Rattus norvegicus Rap1a (Ras-related protein Rap-1A)

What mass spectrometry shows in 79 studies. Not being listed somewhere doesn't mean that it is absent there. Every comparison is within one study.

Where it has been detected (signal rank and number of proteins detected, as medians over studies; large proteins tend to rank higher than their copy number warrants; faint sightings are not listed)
• trigeminal ganglion	rank 120 of 4800 (1 study)
• spinal cord	rank 210 of 6200 (3 studies, 170 to 570)
• blood	rank 100 of 1400 (1 study)
• submandibular gland	rank 280 of 4700 (1 study)
• bone marrow mesenchymal stromal cells	rank 360 of 7300 (1 study)
• urine	rank 180 of 1900 (1 study)
• lung	rank 360 of 5100 (3 studies, 76 to 600)
• glomerulus	rank 420 of 6200 (1 study)
• atrial cardiomyocytes	rank 420 of 4400 (1 study)
• left atrium	rank 560 of 5600 (1 study)
• left ventricle	rank 680 of 5400 (1 study)
• right atrium	rank 710 of 5700 (1 study)
• kidney tubules	rank 730 of 5900 (1 study)
• right ventricle	rank 550 of 3200 (2 studies, 540 to 550)
• cerebral cortex	rank 650 of 3900 (1 study)
• heart	rank 700 of 4000 (11 studies, middle half 440 to 920)
• brain	rank 650 of 3400 (6 studies, 150 to 1800)
• spleen	rank 580 of 2600 (1 study)
• heart ventricle	rank 540 of 2100 (1 study)
• kidney	rank 1100 of 5100 (5 studies, 320 to 4600)
• neurointermediate lobe of pituitary	rank 1300 of 7400 (2 studies, 620 to 2000)
• INS-1E cells	rank 1300 of 6300 (2 studies, 840 to 1700)
• hippocampus	rank 1200 of 5200 (6 studies, 300 to 3800)
• cerebellar white matter	rank 1200 of 4900 (1 study)
• biotube graft	rank 680 of 1600 (1 study)
• cardiomyocytes	rank 1100 of 3500 (2 studies, 920 to 1200)
• primitive heart tube	rank 1600 of 7100 (1 study)
• cultured neuronal cells	rank 1500 of 6300 (1 study)
• skeletal muscle	rank 1000 of 2600 (2 studies, 880 to 1100)
• testis	rank 1100 of 3100 (3 studies, 300 to 2000)
• frontal cortex	rank 1500 of 5800 (2 studies, 650 to 2400)
• colon	rank 880 of 1800 (1 study)
• heart left ventricle	rank 1200 of 3400 (3 studies, 1200 to 1800)
• spinal dorsal horn	rank 900 of 1700 (1 study)
• liver	rank 1300 of 3400 (11 studies, middle half 970 to 1800)
• thymus	rank 1400 of 3800 (1 study)
• R28 cells	rank 1500 of 4200 (1 study)
• medial amygdala	rank 1700 of 4500 (1 study)
• cerebellum molecular layer	rank 1800 of 5100 (1 study)
• heart primordium	rank 2300 of 7200 (1 study)
• NR8383 cells	rank 2100 of 6000 (1 study)
• neocortex	rank 1600 of 3300 (1 study)
• cortical neurons	rank 2100 of 4700 (1 study)
• astrocytes	rank 1900 of 3700 (1 study)
• medial prefrontal cortex	rank 2200 of 4500 (1 study)
• lateral septum	rank 2200 of 3800 (1 study)
• PC12 cells	rank 2500 of 3700 (2 studies, 2300 to 2600)
• INS-1 cells	rank 3400 of 5000 (1 study)

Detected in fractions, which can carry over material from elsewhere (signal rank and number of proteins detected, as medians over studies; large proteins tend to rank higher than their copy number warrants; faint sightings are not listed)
• L6 myoblasts, membranes	rank 160 of 6200 (1 study)
• brain, synaptic vesicles	rank 380 of 2300 (2 studies, 220 to 540)
• INS-1E cells, membranes	rank 860 of 9300 (1 study)
• prefrontal cortex, synaptosomes	rank 420 of 1800 (1 study)
• INS-1E cells, nucleus	rank 1100 of 9300 (1 study)
• right ventricle, mitochondria	rank 680 of 2500 (1 study)
• liver, microsomes	rank 1500 of 5400 (1 study)

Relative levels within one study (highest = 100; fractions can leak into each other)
• lung 100, brain 92, kidney 52, spleen 52, down to testis 23
• lung 100, kidney 60, skeletal muscle 43, testis 23
• brain 100, kidney 57, testis 49, liver 33
• fractions of INS-1E cells: whole 100, membranes 96, nucleus 94, cytoplasm 4

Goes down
• lungs of neonatal rats; bronchopulmonary dysplasia model with vehicle vs sham: quantified only in Sham (n=6)
• neonatal rat ventricular myocytes in culture; Tbx18 transduction vs GFP transduction: 1.5× (n=5)

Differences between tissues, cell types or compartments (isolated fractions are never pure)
• Rattus norvegicus brain; synaptic vesicle fraction vs synaptosome fraction: 2.3× higher (n=3)
• Rattus norvegicus; brain vs liver: 3× higher (n=3)
• Rattus norvegicus INS-1E cells; cytoplasm vs total lysate: 40× lower (n=3)
• Rattus norvegicus; kidney vs liver: 1.6× higher (n=3)
• Rattus norvegicus; tubules vs glomeruli, after ex vivo perifusion: 2× lower (n=3)
• Rattus norvegicus; liver vs brain: 3.9× lower (n=8, technical repeats)
• Rattus norvegicus; lung vs kidney: 1.5× higher (n=4)
• heart tissue of rats; right atrium vs right ventricle: 1.7× lower (n=3)
• Rattus norvegicus; testis vs kidney: 2.5× lower (n=4)
• Rattus norvegicus; testis vs liver: 1.5× higher (n=3)